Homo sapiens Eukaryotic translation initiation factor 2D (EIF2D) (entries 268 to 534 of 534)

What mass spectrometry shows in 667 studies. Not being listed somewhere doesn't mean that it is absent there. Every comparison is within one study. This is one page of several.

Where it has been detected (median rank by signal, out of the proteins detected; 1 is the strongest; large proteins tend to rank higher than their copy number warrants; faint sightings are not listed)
peripheral blood mononuclear cells — rank 3000 of 5900 (3 studies, 2800 to 3100)
lung tumor — rank 3200 of 6600 (3 studies, 3000 to 4400)
liver spheroids — rank 3100 of 5900 (1 study)
HUVEC — rank 3400 of 7500 (4 studies, 2500 to 4200)
blood outgrowth endothelial cells — rank 3600 of 8300 (1 study)
A431/CCKBR cells — rank 2400 of 3500 (1 study)
HPNE cells — rank 2800 of 4900 (1 study)
SW480 cells — rank 3400 of 7400 (6 studies, 1400 to 4200)
NCI-H1568 cells — rank 3400 of 7200 (1 study)
HT-29 cells — rank 3600 of 8300 (4 studies, 3000 to 4500)
lung endothelial cells — rank 3700 of 8500 (1 study)
RCC4 cells — rank 3200 of 6300 (1 study)
RH36 cells — rank 2600 of 4300 (1 study)
AC16 cells — rank 3200 of 6500 (2 studies, 2700 to 3800)
AGS cells — rank 3200 of 6400 (2 studies, 3100 to 3400)
osteosarcoma cells — rank 3400 of 7100 (1 study)
embryoid bodies — rank 3400 of 7200 (1 study)
HepG2 cells — rank 3400 of 7200 (15 studies, middle half 3200 to 3700)
skull — rank 2900 of 5100 (1 study)
PLB-985 cells — rank 3100 of 5900 (1 study)
VL-17A cells — rank 3200 of 6100 (1 study)
Hep3B2.1-7 cells — rank 3300 of 6600 (1 study)
HCT-15 cells — rank 3000 of 5400 (1 study)
QBI-293 cells — rank 3400 of 7000 (1 study)
PNT1A cells — rank 3000 of 5300 (1 study)
MDA-MB-468 cells — rank 3400 of 6700 (3 studies, 2700 to 3700)
CD4+ CAR-T cells — rank 2900 of 5100 (1 study)
dermal fibroblasts — rank 3200 of 5900 (5 studies, 2200 to 4000)
memory T cells — rank 3100 of 5500 (1 study)
iPSC-derived cardiomyocytes — rank 3800 of 8600 (2 studies, 3500 to 4100)
gingival fibroblasts (Homo sapiens with Human alphaherpesvirus 1) — rank 3000 of 5200 (1 study)
Burkitt lymphoma tumor — rank 2900 of 4900 (1 study)
H1299 cells — rank 3600 of 7500 (2 studies, 2300 to 4800)
RPE1 cells — rank 3000 of 5100 (2 studies, 2800 to 3100)
COR-L24 cells — rank 3800 of 8500 (1 study)
mammary xenograft tumor (Homo sapiens with Mus musculus) — rank 3700 of 8100 (1 study)
K029A cells — rank 3400 of 6600 (1 study)
MM6 cells — rank 3200 of 5900 (1 study)
urothelial tumoroids — rank 2600 of 3800 (1 study)
HBEC3-KT cells — rank 2800 of 4600 (1 study)
TT cells — rank 3800 of 8100 (1 study)
skin — rank 3000 of 5200 (3 studies, 2900 to 3600)
SW480 and SW620 cells — rank 2500 of 3700 (1 study)
451Lu cells — rank 2600 of 4000 (1 study)
naive T cells — rank 3100 of 5400 (1 study)
SU.86.86 cells — rank 3800 of 7900 (1 study)
cultured cancer cells — rank 3900 of 8300 (1 study)
Mono-Mac-6 cells — rank 3300 of 6000 (1 study)
articular chondrocytes — rank 3600 of 7200 (1 study)
HEL92.1.7 cells — rank 3200 of 5800 (1 study)
Ewing sarcoma cells — rank 3600 of 7300 (1 study)
IGROV1 cells — rank 3100 of 5200 (1 study)
22Rv1 cells — rank 3300 of 6000 (5 studies, 3100 to 4000)
diffuse intrinsic pontine glioma cells — rank 2600 of 3800 (1 study)
brain — rank 3400 of 6300 (1 study)
coronary artery endothelial cells — rank 2900 of 4800 (2 studies, 2900 to 3000)
umbilical vein endothelial cells — rank 3300 of 5900 (3 studies, 1100 to 4100)
choroid plexus organoids — rank 3400 of 6300 (1 study)
dental pulp stem cells — rank 2800 of 4400 (1 study)
NIH:OVCAR-3 cells — rank 3000 of 4900 (1 study)
fibroblasts (Homo sapiens with Human betaherpesvirus 5) — rank 3600 of 6900 (1 study)
skin organoid epidermis — rank 3600 of 7100 (1 study)
SK-MEL-239 cells — rank 3000 of 4700 (1 study)
colorectal tumor — rank 4300 of 10000 (1 study)
EA.hy926 cells — rank 3800 of 7900 (2 studies, 2800 to 4900)
MEG-01 cells — rank 3700 of 7300 (2 studies, 2400 to 5000)
OVCAR-3 cells — rank 4100 of 8700 (2 studies, 3400 to 4700)
vertebra bone marrow — rank 3200 of 5400 (1 study)
MOLM-13 cells — rank 3300 of 5800 (3 studies, 2500 to 3400)
LNCaP cells — rank 3500 of 6500 (4 studies, 2900 to 4600)
Huh7 xenograft tumor (Homo sapiens with Mus musculus) — rank 2900 of 4400 (1 study)
MV4-11 cells — rank 3700 of 7000 (4 studies, 3100 to 4100)
HCC1937 cells — rank 2800 of 4100 (1 study)
iPSC-derived astrocytes — rank 3700 of 6900 (2 studies, 3400 to 3900)
HK-2 cells (Homo sapiens with Severe acute respiratory syndrome coronavirus 2) — rank 2900 of 4300 (1 study)
iPSC-derived endothelial cells — rank 3600 of 6700 (1 study)
pericytes — rank 3600 of 6500 (1 study)
pleura — rank 3300 of 5500 (1 study)
acute myeloid leukemia cells — rank 2900 of 4300 (1 study)
pelvis — rank 3300 of 5400 (1 study)
cardiac endothelial cells — rank 4100 of 8400 (1 study)
kidney tubulointerstitium — rank 3600 of 6800 (1 study)
A549 cells (Homo sapiens with Influenza B virus) — rank 3200 of 5300 (1 study)
Ewing sarcoma xenograft tumors (Homo sapiens with Mus musculus) — rank 3300 of 5600 (1 study)
Calu-3 cells — rank 3800 of 7400 (2 studies, 2900 to 4800)
A549 cells (Homo sapiens with Human adenovirus C serotype 5) — rank 3300 of 5600 (1 study)
pancreas — rank 3600 of 6400 (3 studies, 2400 to 4100)
HFF-1 cells (Homo sapiens with Human betaherpesvirus 5) — rank 3200 of 5100 (1 study)
SH-SY5Y cells — rank 4200 of 8600 (8 studies, middle half 3700 to 4700)
trophoblast stem cells — rank 3200 of 5200 (2 studies, 2800 to 3700)
keratinocytes — rank 3000 of 4300 (3 studies, 2600 to 3200)
HFF-1 cells — rank 3800 of 7200 (2 studies, 2700 to 5000)
Caco-2 cells (Homo sapiens with Severe acute respiratory syndrome coronavirus 2) — rank 3600 of 6100 (2 studies, 2700 to 4400)
placenta barrier model — rank 3800 of 7000 (1 study)
liver — rank 3800 of 7000 (3 studies, 2900 to 4800)
low-grade serous ovarian carcinoma cell lines — rank 3400 of 5500 (1 study)
CD4+CCR6+ T cells — rank 3200 of 5000 (1 study)
tumor — rank 3600 of 6200 (1 study)
colon — rank 3200 of 4800 (3 studies, 2500 to 4400)
kidney tubules — rank 3200 of 5000 (1 study)
iPSC-derived microglia — rank 3800 of 6700 (2 studies, 3500 to 4100)
CD8+ CAR-T cells — rank 3700 of 6400 (1 study)
Ishikawa cells — rank 3400 of 5400 (2 studies, 2600 to 4200)
THP-1 macrophages — rank 3500 of 5500 (4 studies, 2400 to 3800)
SNU-C5 cells (Homo sapiens with Escherichia coli) — rank 4400 of 9100 (1 study)
skin tumor — rank 3800 of 6500 (1 study)
breast — rank 3800 of 6600 (2 studies, 3700 to 3900)
exocrine pancreas parenchyma — rank 3600 of 5900 (1 study)
differentiated neural progenitor cells — rank 3600 of 5900 (1 study)
neural stem cells — rank 4300 of 8400 (2 studies, 4200 to 4500)
BT-474 cells — rank 3600 of 5600 (1 study)
SNU-C5 cells — rank 4300 of 8000 (1 study)
ovarian tumor — rank 4100 of 7300 (3 studies, 3900 to 4500)
pericytes (Homo sapiens with Severe acute respiratory syndrome coronavirus 2) — rank 3900 of 6500 (1 study)
pluripotent stem cells — rank 3600 of 5600 (1 study)
pericytes (Homo sapiens with Human immunodeficiency virus 1 with Severe acute respiratory syndrome coronavirus 2) — rank 3900 of 6500 (1 study)
DAOY cells — rank 4100 of 7000 (1 study)
BLM cells — rank 4300 of 7700 (1 study)
granulosa cells — rank 3500 of 5200 (2 studies, 3100 to 3900)
colon organoids — rank 4300 of 7500 (1 study)
pancreatic islets — rank 3800 of 5800 (2 studies, 3200 to 4400)
DKFZ-BT40 cells — rank 3700 of 5600 (1 study)
THP-1 cells — rank 3900 of 6100 (6 studies, 2000 to 4200)
A673 cells — rank 3800 of 5900 (2 studies, 3300 to 4400)
cerebral organoids — rank 4300 of 7300 (2 studies, 3800 to 4700)
KBM-7 cells — rank 4300 of 7500 (1 study)
patient-derived tumoroids — rank 4100 of 6600 (1 study)
PEO1 cells — rank 4000 of 6300 (1 study)
OVCAR-8 cells — rank 4100 of 6300 (2 studies, 3800 to 4400)
iPSC-derived neurons — rank 4100 of 6300 (2 studies, 2600 to 5500)
NCI-H1975 cells — rank 4600 of 7900 (1 study)
MNT-1 cells — rank 3900 of 5800 (2 studies, 2400 to 5400)
kidney cortex — rank 4100 of 6200 (1 study)
iPSC-derived myoblasts — rank 3900 of 5700 (1 study)
LS174T cells — rank 4000 of 6000 (1 study)
colon goblet cells — rank 4300 of 6800 (1 study)
microglia — rank 4500 of 7200 (1 study)
iPSC-derived neuronal cells — rank 4600 of 7600 (1 study)
pancreatic neuroendocrine neoplasm — rank 4500 of 7000 (1 study)
NB4 cells — rank 4200 of 6000 (1 study)
proximal tubular epithelial cells — rank 4300 of 6400 (1 study)
Huh7 cells (Homo sapiens with SARS coronavirus) — rank 4300 of 6500 (1 study)
enteroids — rank 4300 of 6300 (1 study)
Merkel cell carcinoma xenograft tumor (Homo sapiens with Mus musculus) — rank 5600 of 11000 (1 study)
valve interstitial cells — rank 4800 of 7600 (1 study)
iPSC-derived neural cells — rank 5200 of 8300 (1 study)
liver metastasis — rank 4800 of 7000 (1 study)
liver sinusoidal endothelial cells — rank 4700 of 6800 (1 study)
LX-2 cells — rank 4900 of 7300 (2 studies, 4800 to 5000)
head and neck squamous cell carcinoma tumor — rank 5500 of 9200 (1 study)
BT-549 cells — rank 4900 of 7000 (1 study)

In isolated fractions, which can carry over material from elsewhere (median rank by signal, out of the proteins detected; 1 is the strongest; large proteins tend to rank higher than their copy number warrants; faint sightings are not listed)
HEK293F cells, sucrose cushion pellet — rank 380 of 2000 (1 study)
K562 cells, NP-40-soluble fraction — rank 1300 of 5400 (1 study)
fibroblasts, organelles (Homo sapiens with Murine respirovirus) — rank 1600 of 6700 (1 study)
fibroblasts, organelles — rank 1600 of 6700 (1 study)

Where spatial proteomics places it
cytosol, including cytoskeleton — HCC827 cells, NCI-H322 cells
nucleus (UniProt gives cytoplasm) — U2OS cells

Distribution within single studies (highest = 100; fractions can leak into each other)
haematopoietic and lymphoid cancer cell lines 100, autonomic ganglia cancer cell lines 99, skin cancer cell lines 68, kidney cancer cell lines 65, down to bone cancer cell lines 42
SK-BR-3 cells 100, MCF7 cells 93, HCC1954 cells 90, LCC2 cells 88, down to BT-549 cells 32
SD-1 cells 100, KG-1 cells 95, SIG-M5 cells 69, Kasumi-1 cells 58, down to NB4 cells 16
A375 cells 100, SH-4 cells 63, SK-MEL-3 cells 35, RPMI-7951 cells 32, down to G-361 cells 22
MN-60 cells 100, CCRF-SB cells 86, TANOUE cells 85, COG-LL-356h cells 74, down to TALL-104 cells 39
PLC/PRF/5 cells 100, HuH-1 cells 89, SNU-387 cells 87, SNU-182 cells 87, down to HuH-6 cells 45
SK-MEL-147 cells 100, A431 cells 100, K562 cells 98, NCI-H2030 cells 83, down to SK-MEL-2 cells 14
MIA PaCa-2 cells 100, PANC-1 cells 69, HPAC cells 61, Panc 10.05 cells 57, down to AsPC-1 cells 49
PLC/PRF/5 cells 100, HuH-1 cells 90, SNU-182 cells 87, SNU-387 cells 86, down to Huh-6 cells 46
JHOC-5 cells 100, ES-2 cells 49, A2780 cells 43, OVSAHO cells 42, down to CaOV3 cells 18
K562 cells 100, NOMO-1 cells 53, MOLM-16 cells 50
fractions of HEK293T cells: whole 100, microsomes 79, REEP5-positive ER membrane vesicles 41
fractions of HEK293T cells: whole 100, microsomes 62, SEC61b-positive ER membrane vesicles 54

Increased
BRAF-inhibitor-resistant human A375R melanoma cells selected with PLX4032; CR-1-31-B (10 nM, 36 h) vs DMSO: 1.6x (n=4)
primary B cells isolated from human peripheral blood and cultured; EBV infection (4 days) vs uninfected: 1.5x (n=3)
primary B cells isolated from human peripheral blood and cultured; EBV infection (7 days) vs uninfected: 1.9x (n=3)
primary B cells isolated from human peripheral blood and cultured; EBV infection (14 days) vs uninfected: 1.9x (n=3)
primary B cells isolated from human peripheral blood and cultured; EBV infection (28 days) vs uninfected: 1.5x (n=3)
human Calu-3 cells; SARS-CoV-2 infection (24 h) vs mock: 1.4x (n=3)
human H9 embryonic stem cells grown on Matrigel after passage on mouse feeder fibroblasts; DAP5 shRNA knockdown vs non-targeting shRNA: 1.6x (n=4)
crude chromatin fraction of human HEK293 cells; heat shock vs control: 1.5x (n=3)
human HEK293T cells; MG132 vs DMSO in cysteine-free medium: 1.7x (n=4)
human K562 chronic myeloid leukemia cells and their imatinib-resistant derivative ImR; imatinib-resistant ImR vs parental K562, both drug-free: 1.3x (n=4)
liver tissue from patients with hepatocellular carcinoma; hepatocellular carcinoma tumor vs adjacent non-tumor tissue: 3x (n=124)
pancreatic cells differentiated in vitro from human embryonic stem cell line HUES8; day 59 duct-like organoids vs day 13 pancreatic progenitors: 1.6x (n=3)
human PC3 prostate cancer cells vs human RWPE-1 benign prostate epithelial cells; PC3 prostate cancer cells vs benign RWPE-1 cells, both in MEM: 2x (n=3)
human SW620 colorectal adenocarcinoma cells vs human SW480 colorectal adenocarcinoma cells; SW620 vs SW480 cells: 1.6x (n=3)
in vitro stimulated primary human T cells; chronic vs acute stimulation at day 8: 1.8x (n=3)

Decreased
human ASC/TERT1 adipose-derived mesenchymal stem cells carrying an empty vector; osteogenic induction for 14 days vs growth medium (day 0), mock control cells: 1.7x (n=3)
10-week cortical organoids differentiated from human induced pluripotent stem cells vs human induced pluripotent stem cells (UCLiOO017-A-1 line); cortical organoids (IDMA medium) vs undifferentiated iPSCs: quantified only in iPSC (n=3)
human neural stem cells differentiated in culture for 14 days vs human neural stem cells in culture; 14 days of differentiation (PBS) vs undifferentiated: 1.6x (n=3)
embryoid bodies differentiated from human hi12 iPSCs vs human hi12 induced pluripotent stem cells; embryoid bodies vs iPSCs: 1.4x (n=3)
embryoid bodies differentiated from human H9 embryonic stem cells vs human H9 embryonic stem cells; embryoid body differentiation vs undifferentiated stem cells: 1.3x (n=3)
human EW-22 Ewing sarcoma cells with doxycycline-inducible EWSR1-FLI1 shRNA; doxycycline-induced EWSR1-FLI1 knockdown vs untreated: 1.8x (n=3)
microdissected parenchymal regions of pancreas from pancreatic ductal adenocarcinoma patients; neoplastic parenchyma vs histologically healthy acinar parenchyma: 2.1x (n=9)
patient-derived GNS166 glioma stem cells cultured as adherent neural stem cell cultures; 5 µM FRB56 vs untreated: 1.5x (n=4)
human HAP1 cells; IFNα2a vs untreated, in USP18 knockout: quantified only in KO (n=3)
human HCC827 lung adenocarcinoma cells; gefitinib-resistant HCC827/GR vs parental HCC827: 1.5x (n=3)
human HCT116 cells; indisulam (24 h) vs DMSO: 1.6x (n=6)
human HCT116 colorectal cancer cells; CSC-enriched spheroids in serum-free 3D culture vs adherent parental cells in serum-containing medium: 3x (n=3)
human HEK293T cells; chronic heat stress 39 °C for 4 days vs 37 °C, wild type: 2x (n=3)
human HEK293T cells; chronic heat stress 39 °C for 4 days vs 37 °C, Hsp90α knockout: 1.9x (n=3)
human HEK293T cells; chronic heat stress 39 °C for 4 days vs 37 °C, Hsp90β knockout: 2x (n=3)
human HL-60 acute myeloid leukemia cells; venetoclax-azacitidine resistant subline vs parental: 1.8x (n=4)
human HMC3 microglial cells; Torin2 (24 h) vs DMSO: 1.8x (n=3)
human HT29 colorectal cancer cells; PHD2 and GSTP1 double knockout vs control: 1.5x (n=3)
polysomes isolated from human Huh7 cells; poliovirus (4 h) vs mock: 4x (n=3)
human imBMEP-A immortalized bone marrow erythroid progenitor cells; day 7 vs day 0 of differentiation: 3.1x (n=8)
induced hepatocytes differentiated from human iPSCs in culture vs human induced pluripotent stem cells; induced hepatocytes vs iPSCs, both control: 1.6x (n=5)
human hiPSC-derived Ngn2-induced neurons vs human hiPSCs; Ngn2-induced neurons (18 days) vs hiPSCs: 9.9x (n=2)
H9 human embryonic stem cells differentiating into induced neurons by NGN2 induction; day 2 vs day 0 of neuronal differentiation: 1.7x (n=2)
H9 human embryonic stem cells differentiating into induced neurons by NGN2 induction; day 4 vs day 0 of neuronal differentiation: 2x (n=2)
H9 human embryonic stem cells differentiating into induced neurons by NGN2 induction; day 6 vs day 0 of neuronal differentiation: 2.5x (n=2)
H9 human embryonic stem cells differentiating into induced neurons by NGN2 induction; day 8 vs day 0 of neuronal differentiation: 3.7x (n=2); this study has 2 more such comparisons
human iPSC-derived cells carrying doxycycline-inducible NGN2, cultured feeder-free; day 7 of neuronal induction vs undifferentiated iPSCs: 5.1x (n=3)
human iPSC-derived cells carrying doxycycline-inducible NGN2, cultured feeder-free; day 14 of neuronal induction vs undifferentiated iPSCs: 4.5x (n=3)
human iPSC-derived cardiomyocytes; day 60 vs day 5 of maturation, cTnC D65A mutant: 4.9x (n=3)
human KOLF2.1J iPSCs differentiated into neurons in culture; day 3 of neuronal differentiation vs undifferentiated iPSCs: 2x (n=5)
human KOLF2.1J iPSCs differentiated into neurons in culture; day 7 of neuronal differentiation vs undifferentiated iPSCs: 9.3x (n=5)
human KOLF2.1J iPSCs differentiated into neurons in culture; day 10 of neuronal differentiation vs undifferentiated iPSCs: 9.9x (n=5)
human KOLF2.1J iPSCs differentiated into neurons in culture; day 14 of neuronal differentiation vs undifferentiated iPSCs: quantified only in day 0 (n=5)
human KOLF2.1J iPSCs differentiated into neurons in culture; day 28 of neuronal differentiation vs undifferentiated iPSCs: 9.7x (n=5)
human NGN3-inducible iPSC-derived neurons (NGN3m line) differentiated in culture; day 3 vs day 0 of doxycycline-induced NGN3 differentiation: 2.8x (n=3)
human NGN3-inducible iPSC-derived neurons (NGN3m line) differentiated in culture; day 5 vs day 0 of doxycycline-induced NGN3 differentiation: 4.8x (n=3)
human NGN3-inducible iPSC-derived neurons (NGN3m line) differentiated in culture; day 5 vs day 3 of doxycycline-induced NGN3 differentiation: 1.6x (n=3)
human Ff-I01 iPSCs differentiated into hepatocyte-like cells in 2D culture; day 4 of differentiation vs day 0 iPSCs: 1.6x (n=2)
human Ff-I01 iPSCs differentiated into hepatocyte-like cells in 2D culture; day 7 of differentiation vs day 0 iPSCs: 2.2x (n=3)
human Ff-I01 iPSCs differentiated into hepatocyte-like cells in 2D culture; day 9 of differentiation vs day 0 iPSCs: 1.8x (n=3)
human Ff-I01 iPSCs differentiated into hepatocyte-like cells in 2D culture; day 11 of differentiation vs day 0 iPSCs: 2.2x (n=3); this study has 3 more such comparisons
human K562 cells with SNORD91A gene inactivated; PMA vs untreated, in SNORD91A-inactivated cells: 1.6x (n=4)
immortalized human KM155C25 skeletal muscle satellite cells; differentiation day 4 (96 h) vs proliferating myoblasts (day -1): 1.3x (n=3)
human LNCaP prostate cancer cells vs human RWPE-1 benign prostate epithelial cells; LNCaP prostate cancer cells vs benign RWPE-1 cells, both in MEM: 1.9x (n=3)
cytosolic fraction of human MB135 myoblasts with inducible PABPN1 Ala16; doxycycline-induced expanded PABPN1 (Ala16) vs vehicle: 1.5x (n=3)
human MCF7 breast cancer cells; long-term estrogen-deprived (LTED) vs parental, both serum-starved and unstimulated: 1.5x (n=3)
human MCF7 breast cancer cells; long-term estrogen-deprived (LTED) cells in their own estrogen-free medium vs parental cells in normal medium: 1.8x (n=3)
human MDA-MB-231 breast cancer cells; palbociclib (7 days) vs DMSO, in serum-containing medium: 1.7x (n=2)
human MDA-MB-231 breast cancer cells; palbociclib (7 days) vs DMSO, serum-free medium for the last 24 h: 1.5x (n=3)
human MHH-ES-1 Ewing sarcoma cells with doxycycline-inducible EWSR1-FLI1 shRNA; doxycycline-induced EWSR1-FLI1 knockdown vs untreated: 1.9x (n=3)
primary human myotubes differentiated in culture from skeletal muscle myoblasts in serum-free medium; day 10 vs day 1 of differentiation, with IGF1: 2.7x (n=4)
human PANC-1 pancreatic cancer cells; RMC-7977 (168 h) vs DMSO: 1.6x (n=3)
formalin-fixed paraffin-embedded pancreas tissue from people; acinar cell carcinoma vs normal: 1.6x (n=9)
human PaTu-8902 pancreatic cancer cells; 5 uM brequinar (7 days) vs DMSO: 1.8x (n=3)
human PC-3 prostate cancer cells; long-term zinc treatment vs untreated: 1.8x (n=3)
human RD-ES Ewing sarcoma cells with doxycycline-inducible EWSR1-FLI1 shRNA; doxycycline-induced EWSR1-FLI1 knockdown vs untreated: 1.6x (n=3)
human SH-SY5Y neuroblastoma cells; differentiated vs undifferentiated, wild type: 1.7x (n=3)
patient-derived SU-DIPGXIII diffuse midline glioma cells; FB23-2 (8 µM, 24 h) vs DMSO: quantified only in DMSO control (n=3)
human SUM159 breast cancer cells; MZ1-resistant vs parental: 1.6x (n=4)
human WI-38 fibroblast cells; aging vs control: 1.5x

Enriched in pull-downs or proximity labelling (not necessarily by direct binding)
affinity purifications from human cells expressing SARS-CoV-2 Nsp1; Nsp1 pull-down vs control pull-down: quantified only in Nsp1 (n=3)
UV-crosslinked human HCT116 cells, RNA-crosslinked proteins released by targeted RNase H digestion; RNase H digestion of 18S rRNA vs no RNase H: 6.8x (n=4)
UV-crosslinked human HCT116 cells, RNA-crosslinked proteins released by targeted RNase H digestion; RNase H digestion of full-length 45S rRNA vs no RNase H: 3.3x (n=4)
StrepTactin pull-downs from human HEK293 Flp-In T-REx cells; wild-type FUBI-eS30-StHA pull-down vs HASt-GFP pull-down: quantified only in FUBI-eS30 WT (n=3)
StrepTactin pull-downs from human HEK293 Flp-In T-REx cells; G73,74A FUBI-eS30-StHA pull-down vs HASt-GFP pull-down: quantified only in G73,74A mutant (n=3)
anti-Flag pull-downs from human HEK293 cells stably expressing Flag vector or Flag-GNL3; Flag-GNL3 pull-down vs Flag vector control pull-down: quantified only in Flag-GNL3 (n=3)
anti-FLAG pull-downs from human HEK293T cells; RPS18-9xFLAG pull-down vs parental HEK293T pull-down: quantified only in RPS18 bait (n=4)
RNA-binding protein pull-downs from human Jurkat T cells co-incubated with EVs from RBE cells; EV RNA-tagged pull-down vs control, 1 h co-incubation: 2.6x (n=3)
RNA-binding protein pull-downs from human Jurkat T cells co-incubated with EVs from RBE cells; EV RNA-tagged pull-down vs control, 3 h co-incubation: 3.5x (n=3)

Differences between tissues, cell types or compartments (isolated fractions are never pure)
Homo sapiens CD4+ T cells; nucleus vs cytosol, resting cells: 3x lower (n=3)
Homo sapiens CD4+ T cells; membrane/organelle fraction vs cytosol, resting cells: 2.4x lower (n=3)
Homo sapiens HEK293F cells; nuclear fraction vs cytoplasmic fraction: 3.7x lower (n=4)
human HEK293T cells expressing cleavable epitope-tagged REEP5; microsomes vs cell lysate: 1.3x lower (n=3)
human HEK293T cells expressing cleavable epitope-tagged SEC61b; microsomes vs cell lysate: 1.6x lower (n=3)
Homo sapiens; hiPS cells vs HEK293 cells, both carrying inducible KRAB-dCas9: 3.2x lower (n=3)
extracellular vesicles from conditioned medium of human Jurkat cells; 100,000 g pellet vs 10,000 g pellet: 3.4x lower (n=3)
Homo sapiens; KURAMOCHI vs CAOV3 cells: 2.2x higher (n=6)
Homo sapiens; islets vs exocrine tissue, non-pregnant: 1.8x lower (n=6)
Homo sapiens; PC3 vs 22RV1 cells, both vehicle controls in full medium: 7.8x higher (n=2)

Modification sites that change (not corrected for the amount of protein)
K484 acetylation (P41214): human HAP1 cells; HDAC3 knockout with catalytically inactive HDAC3 vs wild type: 1.3x lower (n=3)
S237 phosphorylation (P41214): human RPE1 epithelial cells; DYRK1B-SFB overexpression (doxycycline, 36 h) vs DYRK1B control line: 1.6x lower (n=2)
S361 phosphorylation (P41214): human ML-1 cells; 10% serum (10 min) vs untreated: 30x lower (n=4)